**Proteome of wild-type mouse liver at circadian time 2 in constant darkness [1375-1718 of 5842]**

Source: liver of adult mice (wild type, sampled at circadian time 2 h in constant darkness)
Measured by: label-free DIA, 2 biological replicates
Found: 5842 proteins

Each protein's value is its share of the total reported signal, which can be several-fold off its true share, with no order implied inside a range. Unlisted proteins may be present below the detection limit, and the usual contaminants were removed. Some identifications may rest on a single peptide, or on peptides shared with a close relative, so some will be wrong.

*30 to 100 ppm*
Abca6
Abcb4
Abcb7
Abcc2
Abcc6
Acad12
Acnat1
Acot12
Acot2
Acot4
Acp5
Acp6
Acsl4
Actn1
Actr1b
Acyp1
Ada
Adss1
Adss2
Afmid
Aimp2
Aip
Anpep
Ap2a1
Ap3d1
Armc1
Arpc1a
Arpc5l
Asah1
Aspg
Atp1b3
Atp6v1g1
Bax
Bcap31
Blmh
Blvra
Bola1
Bola2
Bub3
Bzw1
C2cd2
C8g
C9
Calu
Casp3
Cbx1
Ccdc47
Cd38
Cd82
Cdc37
Cdh1
Cdipt
Cdk5rap3
Cfh
Cfhr4
Chtop
Clic1
Clint1
Clock
Clpb
Clta
Cmah
Cnbp
Coa3
Col4a1
Cops7a
Coq6
Coq7
Cp
Cpne3
Creld1
Cryl1
Cse1l
Ctnnb1
Ctsc
Cyp2b10
Cyp3a16
Cyp3a25
Cyp4b1
Cyp51a1
Dbnl
Dcaf8
Dcakd
Dcps
Ddi2
Ddx19a
Ddx21
Ddx46
Deptor
Des
Dhx9
Dnm1l
Dnm2
Dpp3
Dsg2
Dynll2
Dynlrb1
Ecm1
Ecpas
Edf1
Eea1
Efhd2
Ehd1
Eif3d
Eif3h
Eif3i
Eif3j1/Eif3j2
Eif4a3
Eif4e
Eif4g2
Eif4h
Elob
Emc1
Emc6
Epb41
Epb41l2
Ergic1
Eva1a
Fahd1
FAM120A
Fam210b
Fam98a
Fermt2
Fkbp3
Flna
Fmr1
Fubp1
Fxn
G3bp1
Gale
Gar1
Gas2
Get3
Gfer
Gjb1
Gmppa
Gmps
Gnai2
Gnai3
Gnb1
Gpld1
Gsn
Gstm4
Gusb
H2-D1
Hars2
Hdgfl2
Hmbs
Hnrnpa0
Hnrnpab
Hnrnpc
Hnrnpul2
Hp
Hrg
Hsd3b7
Hspa4l
Hspb8
Htatip2
Ide
Idh3b
Idi1
Ifi35
Ilk
Inhca
Isg15
Iyd
Kars1
Kif5b
Kyat1
L3hypdh
Larp1
Lars1
Lgals1
Lhpp
Lima1
Lin7a
Llgl2
Lmf1
Lmnb2
Lonp2
Lrg1
Lsm8
Magoh/Magohb
Man2b1
Map2k1
Mapre1
Mars1
Mat2b
Matr3
Mcee
Mecr
Mmab
Mov10
Mpdu1
Mrc1
Mrpl38
Mrps18b
Mrps22
Mrps34
Mrps35
Mrps9
Msn
Mtch1
Mtfp1
Mybbp1a
Mycbp
Mydgf
Myl1/Myl3
Naa15
Nags
Nat2
Naxd
Nck1
Ndufa11
Ndufaf7
Ndufb1
Ndufs5
Nedd4
Nfic
Nfs1
Nfu1
Nif3l1
Nmt1
Nono
Npc1
Nudt12
Nudt19
Nudt8
Or6n2
OTTMUSWSBG00059284
Oxsm
Pabpc2
Pabpc4
Pafah1b2
Pafah2
Parp9
Pcnp
Pctp
Pcyox1
Pdcd5
Pdk2
Pdlim1
Pdlim5
Pef1
Pex1
Pex11a
Pex11g
Pex5
Pfas
Pfkl
Pgrmc2
Phpt1
Plbd2
Plekha6
Poldip2
Pon3
Ppbp
Ppcs
Ppif
Ppil1
Ppm1k
Ppp1cb
Ppp2r1b
Prkaa2
Prkar2a
Prmt5
Prrc2a
Psmb2
Psmd6
Psmd8
Ptbp3
Pttg1ip
Pura
Uncharacterized protein C1orf50 homolog (Q5EBG8)
Rab1a
Rab5a
Rabggta
Ranbp1
Rbm47
Rbpms
Rnps1
Rpl39
Rtn4
Ruvbl1
Scly
Sdf2l1
Sec11a
Sec24a
Sec62
Sf1
Sf3b3
Slc16a1
Slc22a1
Smim26
Snap47
Snrpa
Snrpb/Snrpn
Snrpe
Sntb1
Srd5a1
Srp68
Srp72
Srp9
Srpra
Srr
Srsf3
Srsf7
Ssb
Steap4
Strap
Sult1b1
Synj2bp
Taco1
Timm8b
Tm7sf2
Tmed7
Tmem14c
Tmem256
Tmem97
Tmpo
Tmx1
Tnpo1
Tns1
Tor1aip1
Tor1aip2
Tpd52l2
Tpm3
Tprkb
Trim28
Tsn
Tspo
Tstd1
Twf1
Txndc17
Uap1
Uba5
Ube2m
Ufc1
Usp10
Usp15
Vps13c
Vps4b
Wbp2
Zpr1